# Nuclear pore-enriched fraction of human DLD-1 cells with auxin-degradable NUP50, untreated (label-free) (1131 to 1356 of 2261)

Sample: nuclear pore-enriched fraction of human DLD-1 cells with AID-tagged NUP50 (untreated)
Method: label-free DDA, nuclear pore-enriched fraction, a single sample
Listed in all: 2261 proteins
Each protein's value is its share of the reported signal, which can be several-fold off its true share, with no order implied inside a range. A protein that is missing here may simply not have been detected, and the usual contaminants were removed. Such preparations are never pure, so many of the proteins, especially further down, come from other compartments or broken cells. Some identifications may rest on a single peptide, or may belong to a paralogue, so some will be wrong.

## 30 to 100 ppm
gene,accession,name,annotated in
ABCC1,P33527,Multidrug resistance-associated protein 1,cell membrane and basolateral cell membrane
AFF4,Q9UHB7,AF4/FMR2 family member 4,nucleus and chromosome
AGR2,O95994,Anterior gradient protein 2 homolog,secreted and endoplasmic reticulum
ASPH,Q12797,Aspartyl/asparaginyl beta-hydroxylase,endoplasmic reticulum and sarcoplasmic reticulum membrane
ATP6V1A,P38606,V-type proton ATPase catalytic subunit A,cytoplasm and cytosol
BACC1,Q8IXM2,BPTF-associated chromatin complex component 1,nucleus
BAZ2A,Q9UIF9,Bromodomain adjacent to zinc finger domain protein 2A,nucleus and nucleolus
BRD1,O95696,Bromodomain-containing protein 1,nucleus and chromosome
BRD9,Q9H8M2,Bromodomain-containing protein 9,nucleus
CALCOCO2,Q13137,Calcium-binding and coiled-coil domain-containing protein 2,cytoplasm and perinuclear region
CAVIN1,Q6NZI2,Caveolae-associated protein 1,membrane and caveola
CBLL1,Q75N03,E3 ubiquitin-protein ligase Hakai,nucleus and nucleoplasm
CCNT1,O60563,Cyclin-T1,nucleus
CCT8,P50990,T-complex protein 1 subunit theta,cytoplasm and cytoskeleton
CDK2AP1,O14519,Cyclin-dependent kinase 2-associated protein 1,nucleus and chromosome
CENPU,Q71F23,Centromere protein U,cytoplasm and nucleus
CEP131,Q9UPN4,Centrosomal protein of 131 kDa,cytoplasm and cytoskeleton
CHTOP,Q9Y3Y2,Chromatin target of PRMT1 protein,nucleus and nucleolus
COBL,O75128,Protein cordon-bleu,cell membrane and cytoplasm
CORO7,P57737,Coronin-7,Golgi and cytoplasmic vesicle
CUTC,Q9NTM9,Copper homeostasis protein cutC homolog,cytoplasm and nucleus
CWC22,Q9HCG8,Pre-mRNA-splicing factor CWC22 homolog,nucleus
CXADR,P78310,Coxsackievirus and adenovirus receptor,cell membrane and basolateral cell membrane
DHX8,Q14562,ATP-dependent RNA helicase DHX8,nucleus
DIS3,Q9Y2L1,Exosome complex exonuclease RRP44,cytoplasm and nucleus
DYNC1LI1,Q9Y6G9,Cytoplasmic dynein 1 light intermediate chain 1,cytoplasm and chromosome
EEFSEC,P57772,Selenocysteine-specific elongation factor,cytoplasm and nucleus
EMSY,Q7Z589,BRCA2-interacting transcriptional repressor EMSY,nucleus
EPC2,Q52LR7,Enhancer of polycomb homolog 2,nucleus
FMNL2,Q96PY5,Formin-like protein 2,cytoplasm
GANAB,Q14697,Neutral alpha-glucosidase AB,endoplasmic reticulum and Golgi
GATA6,Q92908,Transcription factor GATA-6,nucleus
GIPC1,O14908,PDZ domain-containing protein GIPC1,cytoplasm and membrane
GLE1,Q53GS7,mRNA export factor GLE1,nucleus and cytoplasm
GPATCH8,Q9UKJ3,G patch domain-containing protein 8,
GSK3B,P49841,Glycogen synthase kinase-3 beta,cytoplasm and nucleus
HDGFL2,Q7Z4V5,Hepatoma-derived growth factor-related protein 2,nucleus and cytoplasm
HDGFL3,Q9Y3E1,Hepatoma-derived growth factor-related protein 3,nucleus
HDLBP,Q00341,Vigilin,cytoplasm and nucleus
HMG20A,Q9NP66,High mobility group protein 20A,nucleus
HMGN2,P05204,Non-histone chromosomal protein HMG-17,nucleus and cytoplasm
HMGN3,Q15651,High mobility group nucleosome-binding domain-containing protein 3,nucleus
HMMR,O75330,Hyaluronan mediated motility receptor,cell surface and cytoplasm
HNRNPF,P52597,Heterogeneous nuclear ribonucleoprotein F,nucleus and nucleoplasm
HPF1,Q9NWY4,Histone PARylation factor 1,chromosome and nucleus
INTS3,Q68E01,Integrator complex subunit 3,nucleus and cytoplasm
ITGAV,P06756,Integrin alpha-V,cell membrane and cell junction
KANSL1,Q7Z3B3,KAT8 regulatory NSL complex subunit 1,nucleus and chromosome
KIF20B,Q96Q89,Kinesin-like protein KIF20B,nucleus and cytoplasm
LLGL2,Q6P1M3,LLGL scribble cell polarity complex component 2,cytoplasm
LRRFIP1,Q32MZ4,Leucine-rich repeat flightless-interacting protein 1,nucleus and cytoplasm
MCRS1,Q96EZ8,Microspherule protein 1,nucleus and nucleolus
MED19,A0JLT2,Mediator of RNA polymerase II transcription subunit 19,nucleus
MGA,Q8IWI9,MAX gene-associated protein,nucleus
MORF4L2,Q15014,Mortality factor 4-like protein 2,nucleus
MSL1,Q68DK7,Male-specific lethal 1 homolog,nucleus and nucleoplasm
NCBP3,Q53F19,Nuclear cap-binding protein subunit 3,nucleus and cytoplasm
NCKAP1,Q9Y2A7,Nck-associated protein 1,cell membrane and cell projection
NFIC,P08651,Nuclear factor 1 C-type,nucleus
NOSIP,Q9Y314,Nitric oxide synthase-interacting protein,cytoplasm and nucleus
ODF2,Q5BJF6,Outer dense fiber protein 2,cytoplasm and cytoskeleton
OLA1,Q9NTK5,Obg-like ATPase 1,cytoplasm and nucleus
PABPC1,P11940,Polyadenylate-binding protein 1,cytoplasm and stress granule
PALLD,Q8WX93,Palladin,cytoplasm and cytoskeleton
PAPSS2,O95340,Bifunctional 3'-phosphoadenosine 5'-phosphosulfate synthase 2,
PES1,O00541,Pescadillo homolog,nucleus and nucleolus
PICALM,Q13492,Phosphatidylinositol-binding clathrin assembly protein,cell membrane and membrane
POLR2A,ENSG00000181222,DNA-directed RNA polymerase II subunit RPB1,
PPIE,Q9UNP9,Peptidyl-prolyl cis-trans isomerase E,nucleus
PPIF,P30405,"Peptidyl-prolyl cis-trans isomerase F, mitochondrial",mitochondrion
PYM1,Q9BRP8,Partner of Y14 and mago,cytoplasm and nucleus
RALGAPB,Q86X10,Ral GTPase-activating protein subunit beta,
RBM3,P98179,RNA-binding protein 3,nucleus and cytoplasm
RIOX2,Q8IUF8,Ribosomal oxygenase 2,nucleus and nucleolus
RPA2,P15927,Replication protein A 32 kDa subunit,nucleus and pml body
RPL29,P47914,Large ribosomal subunit protein eL29,cytoplasm
RPN2,P04844,Dolichyl-diphosphooligosaccharide--protein glycosyltransferase subunit 2,endoplasmic reticulum
RPS11,P62280,Small ribosomal subunit protein uS17,cytoplasm and nucleus
RPS13,P62277,Small ribosomal subunit protein uS15,cytoplasm and nucleus
RPS16,P62249,Small ribosomal subunit protein uS9,cytoplasm and nucleus
RPS18,P62269,Small ribosomal subunit protein uS13,cytoplasm
RPS21,P63220,Small ribosomal subunit protein eS21,cytoplasm and cytosol
RPS27A,P62979,Ubiquitin-ribosomal protein eS31 fusion protein,cytoplasm and nucleus
RPS28,P62857,Small ribosomal subunit protein eS28,cytoplasm and cytosol
RTF1,Q92541,RNA polymerase-associated protein RTF1 homolog,nucleus and nucleoplasm
SAP130,Q9H0E3,Histone deacetylase complex subunit SAP130,nucleus
SIRT6,Q8N6T7,NAD-dependent protein deacylase sirtuin-6,nucleus and chromosome
SKP1,P63208,S-phase kinase-associated protein 1,
SP3,Q02447,Transcription factor Sp3,nucleus and pml body
SPTBN2,O15020,"Spectrin beta chain, non-erythrocytic 2",cytoplasm and cytoskeleton
SRP14,P37108,Signal recognition particle 14 kDa protein,cytoplasm
STAU1,O95793,Double-stranded RNA-binding protein Staufen homolog 1,cytoplasm and rough endoplasmic reticulum
TAF9B,Q9HBM6,Transcription initiation factor TFIID subunit 9B,nucleus
TARDBP,Q13148,TAR DNA-binding protein 43,nucleus and cytoplasm
TMEM201,Q5SNT2,Transmembrane protein 201,nucleus and cytoplasm
TMEM43,Q9BTV4,Transmembrane protein 43,endoplasmic reticulum and nucleus
TOR1AIP1,Q5JTV8,Torsin-1A-interacting protein 1,nucleus
TRIP12,Q14669,E3 ubiquitin-protein ligase TRIP12,nucleus and nucleoplasm
TRMT6,Q9UJA5,tRNA (adenine(58)-N(1))-methyltransferase non-catalytic subunit TRM6,nucleus
WDR46,O15213,WD repeat-containing protein 46,nucleus and nucleolus
YTHDC2,Q9H6S0,3'-5' RNA helicase YTHDC2,cytoplasm and perinuclear region
ZNF451,Q9Y4E5,E3 SUMO-protein ligase ZNF451,nucleus and pml body

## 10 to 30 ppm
gene,accession,protein name,annotated in
ABRAXAS1,Q6UWZ7,BRCA1-A complex subunit Abraxas 1,nucleus
AGRN,O00468,Agrin,secreted and extracellular space
ALPP,P05187,"Alkaline phosphatase, placental type",cell membrane
ANKRD11,Q6UB99,Ankyrin repeat domain-containing protein 11,nucleus
AP3M1,Q9Y2T2,AP-3 complex subunit mu-1,Golgi and cytoplasmic vesicle membrane
APOBEC3C,Q9NRW3,DNA dC->dU-editing enzyme APOBEC-3C,nucleus and cytoplasm
APPL2,Q8NEU8,DCC-interacting protein 13-beta,early endosome membrane and nucleus
APTX,Q7Z2E3,Aprataxin,nucleus and nucleoplasm
ARPC4,P59998,Actin-related protein 2/3 complex subunit 4,cytoplasm and cytoskeleton
ATF7IP,Q6VMQ6,Activating transcription factor 7-interacting protein 1,nucleus
ATP5F1B,P06576,"ATP synthase F(1) complex subunit beta, mitochondrial",mitochondrion
BABAM2,Q9NXR7,BRISC and BRCA1-A complex member 2,cytoplasm and nucleus
BANF1,O75531,Barrier-to-autointegration factor,nucleus and chromosome
BBX,Q8WY36,HMG box transcription factor BBX,nucleus
BCCIP,Q9P287,BRCA2 and CDKN1A-interacting protein,nucleus and cytoplasm
BCL7A,Q4VC05,B-cell CLL/lymphoma 7 protein family member A,
BCL7B,Q9BQE9,B-cell CLL/lymphoma 7 protein family member B,
BRCA1,P38398,Breast cancer type 1 susceptibility protein,nucleus and chromosome
CAAP1,Q9H8G2,Caspase activity and apoptosis inhibitor 1,
CANX,P27824,Calnexin,endoplasmic reticulum and mitochondrion
CCT6A,P40227,T-complex protein 1 subunit zeta,cytoplasm
CDCA8,Q53HL2,Borealin,nucleus and nucleolus
CDK9,P50750,Cyclin-dependent kinase 9,nucleus and cytoplasm
CEP192,Q8TEP8,Centrosomal protein of 192 kDa,cytoplasm and cytoskeleton
CHD7,Q9P2D1,Chromodomain-helicase-DNA-binding protein 7,nucleus and nucleolus
CLASRP,Q8N2M8,CLK4-associating serine/arginine rich protein,nucleus
CLK3,P49761,Dual specificity protein kinase CLK3,nucleus and cytoplasm
CLTA,P09496,Clathrin light chain A,cytoplasmic vesicle membrane and membrane
CMSS1,Q9BQ75,Protein CMSS1,
CNN2,Q99439,Calponin-2,
CREB1,P16220,Cyclic AMP-responsive element-binding protein 1,nucleus
CS,O75390,"Citrate synthase, mitochondrial",mitochondrion
CUL1,Q13616,Cullin-1,
CWC27,Q6UX04,Spliceosome-associated protein CWC27 homolog,nucleus
DCAF7,P61962,DDB1- and CUL4-associated factor 7,cytoplasm and nucleus
DDX10,Q13206,Probable ATP-dependent RNA helicase DDX10,cytoplasm and nucleus
DDX42,Q86XP3,ATP-dependent RNA helicase DDX42,cytoplasm and nucleus
DHX16,O60231,Pre-mRNA-splicing factor ATP-dependent RNA helicase DHX16,nucleus and nucleoplasm
DHX36,Q9H2U1,ATP-dependent DNA/RNA helicase DHX36,nucleus and cytoplasm
DOCK7,Q96N67,Dedicator of cytokinesis protein 7,cell projection and axon
DTX3L,Q8TDB6,E3 ubiquitin-protein ligase DTX3L,cytoplasm and nucleus
EHHADH,Q08426,Peroxisomal bifunctional enzyme,peroxisome
EIF3D,O15371,Eukaryotic translation initiation factor 3 subunit D,cytoplasm
EIF4B,P23588,Eukaryotic translation initiation factor 4B,
EPS8L3,Q8TE67,Epidermal growth factor receptor kinase substrate 8-like protein 3,cytoplasm
FAM83D,Q9H4H8,Protein FAM83D,cytoplasm and cytoskeleton
FNDC3B,Q53EP0,Fibronectin type III domain-containing protein 3B,membrane
GATD1,Q8NB37,Glutamine amidotransferase-like class 1 domain-containing protein 1,secreted and early endosome
GNB1,P62873,Guanine nucleotide-binding protein G(I)/G(S)/G(T) subunit beta-1,
GPC1,P35052,Glypican-1,cell membrane and endosome
GTF2E2,P29084,Transcription initiation factor IIE subunit beta,nucleus
GTF2F1,P35269,General transcription factor IIF subunit 1,nucleus
HADHA,P40939,"Trifunctional enzyme subunit alpha, mitochondrial",mitochondrion
HADHB,P55084,"Trifunctional enzyme subunit beta, mitochondrial",mitochondrion and endoplasmic reticulum
HELLS,Q9NRZ9,Lymphoid-specific helicase,nucleus
HSPD1,P10809,"60 kDa heat shock protein, mitochondrial",mitochondrion
HSPH1,Q92598,Heat shock protein 105 kDa,cytoplasm
ILKAP,Q9H0C8,Integrin-linked kinase-associated serine/threonine phosphatase 2C,cytoplasm
ITPR3,Q14573,"Inositol 1,4,5-trisphosphate-gated calcium channel ITPR3",endoplasmic reticulum and cytoplasmic vesicle
JMJD1C,Q15652,Probable JmjC domain-containing histone demethylation protein 2C,nucleus
JUNB,P17275,Transcription factor JunB,nucleus
KANK1,Q14678,KN motif and ankyrin repeat domain-containing protein 1,cytoplasm and cell cortex
KANSL2,Q9H9L4,KAT8 regulatory NSL complex subunit 2,nucleus and mitochondrion
KMT2A,Q03164,Histone-lysine N-methyltransferase 2A,nucleus
KMT2C,Q8NEZ4,Histone-lysine N-methyltransferase 2C,nucleus
KRR1,Q13601,KRR1 small subunit processome component homolog,nucleus and nucleolus
LAMA3,Q16787,Laminin subunit alpha-3,secreted and extracellular space
LAMC2,Q13753,Laminin subunit gamma-2,secreted and extracellular space
LARP1,Q6PKG0,La-related protein 1,cytoplasm and cytoplasmic granule
LBR,Q14739,Delta(14)-sterol reductase LBR,nucleus and endoplasmic reticulum
LDHB,P07195,L-lactate dehydrogenase B chain,cytoplasm and mitochondrion
LIN7C,Q9NUP9,Protein lin-7 homolog C,cell membrane and basolateral cell membrane
LRIF1,Q5T3J3,Ligand-dependent nuclear receptor-interacting factor 1,chromosome and nucleus
MACROH2A1,O75367,Core histone macro-H2A.1,nucleus and chromosome
MBD3,O95983,Methyl-CpG-binding domain protein 3,nucleus and chromosome
MED26,O95402,Mediator of RNA polymerase II transcription subunit 26,nucleus
MRM3,Q9HC36,"rRNA methyltransferase 3, mitochondrial",mitochondrion
MYOF,Q9NZM1,Myoferlin,cell membrane and nucleus
NAP1L1,P55209,Nucleosome assembly protein 1-like 1,nucleus and melanosome
NCAPH,Q15003,Condensin complex subunit 2,nucleus and cytoplasm
NHERF1,O14745,Na(+)/H(+) exchange regulatory cofactor NHE-RF1,cytoplasm and apical cell membrane
NKTR,P30414,NK-tumor recognition protein,cell membrane
NUMB,P49757,Protein numb homolog,cell membrane and endosome membrane
NUP42,O15504,Nucleoporin NUP42,nucleus and nuclear pore complex
PAICS,P22234,Bifunctional phosphoribosylaminoimidazole carboxylase/phosphoribosylaminoimidazole succinocarboxamide synthetase,
PATZ1,Q9HBE1,"POZ-, AT hook-, and zinc finger-containing protein 1",nucleus
PAWR,Q96IZ0,PRKC apoptosis WT1 regulator protein,cytoplasm and nucleus
PAXIP1,Q6ZW49,PAX-interacting protein 1,nucleus and chromosome
PCM1,Q15154,Pericentriolar material 1 protein,cytoplasm and cytoskeleton
PDAP1,Q13442,28 kDa heat- and acid-stable phosphoprotein,
PHF10,Q8WUB8,PHD finger protein 10,nucleus
POLR1H,Q9P1U0,DNA-directed RNA polymerase I subunit RPA12,nucleus and nucleolus
POLR2B,P30876,DNA-directed RNA polymerase II subunit RPB2,nucleus
PPP1CC,P36873,Serine/threonine-protein phosphatase PP1-gamma catalytic subunit,cytoplasm and nucleus
PRKRIP1,Q9H875,PRKR-interacting protein 1,nucleus and nucleolus
PRPF31,Q8WWY3,U4/U6 small nuclear ribonucleoprotein Prp31,nucleus and cajal body
PSMD7,P51665,26S proteasome non-ATPase regulatory subunit 7,
RBM19,Q9Y4C8,Probable RNA-binding protein 19,nucleus and nucleolus
RCOR3,Q9P2K3,REST corepressor 3,nucleus
RNGTT,O60942,mRNA-capping enzyme,nucleus
RPL15,P61313,Large ribosomal subunit protein eL15,cytoplasm
RPL17,P18621,Large ribosomal subunit protein uL22,cytoplasm
RPL18A,Q02543,Large ribosomal subunit protein eL20,cytoplasm
RPL21,P46778,Large ribosomal subunit protein eL21,cytoplasm and cytosol
RPS24,P62847,Small ribosomal subunit protein eS24,cytoplasm and nucleus
RPS27,P42677,Small ribosomal subunit protein eS27,cytoplasm and nucleus
RSRC1,Q96IZ7,Serine/Arginine-related protein 53,nucleus and cytoplasm
SEPTIN6,Q14141,Septin-6,cytoplasm and cytoskeleton
SGF29,Q96ES7,SAGA-associated factor 29,nucleus
SMN1,Q16637,Survival motor neuron protein,nucleus and gem
SP1,P08047,Transcription factor Sp1,nucleus and cytoplasm
SS18,Q15532,Protein SSXT,nucleus
SUMO2,P61956,Small ubiquitin-related modifier 2,nucleus and pml body
TAX1BP1,Q86VP1,Tax1-binding protein 1,cytoplasm and mitochondrion
TNS4,Q8IZW8,Tensin-4,cell junction and focal adhesion
TRMT61A,Q96FX7,tRNA (adenine(58)-N(1))-methyltransferase catalytic subunit TRMT61A,nucleus
UBN1,Q9NPG3,Ubinuclein-1,nucleus and nucleoplasm
UBN2,Q6ZU65,Ubinuclein-2,
UCHL5,Q9Y5K5,Ubiquitin carboxyl-terminal hydrolase isozyme L5,cytoplasm and nucleus
UPF1,Q92900,Regulator of nonsense transcripts 1,cytoplasm and p-body
WDR48,Q8TAF3,WD repeat-containing protein 48,nucleus and cytoplasm
XRN1,Q8IZH2,5'-3' exoribonuclease 1,cytoplasm
YTHDF1,Q9BYJ9,YTH domain-containing family protein 1,cytoplasm and p-body
ZZZ3,Q8IYH5,ZZ-type zinc finger-containing protein 3,nucleus